== BT_0148 (Hemolysin), Bacteroides thetaiotaomicron [Q8ABG2] ==

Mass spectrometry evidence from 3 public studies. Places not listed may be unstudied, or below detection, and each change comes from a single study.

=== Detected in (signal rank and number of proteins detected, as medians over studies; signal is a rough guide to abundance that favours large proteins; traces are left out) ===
* cultured cells  no. 1300 of 2100 (2 studies, 1100 to 1400)
* cultured cells (Bacteroides thetaiotaomicron with Agathobacter rectalis)  no. 1300 of 2000 (1 study)

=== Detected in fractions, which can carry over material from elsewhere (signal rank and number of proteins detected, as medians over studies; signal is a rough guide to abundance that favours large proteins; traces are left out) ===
* cultured cells, membranes  no. 690 of 3200 (1 study)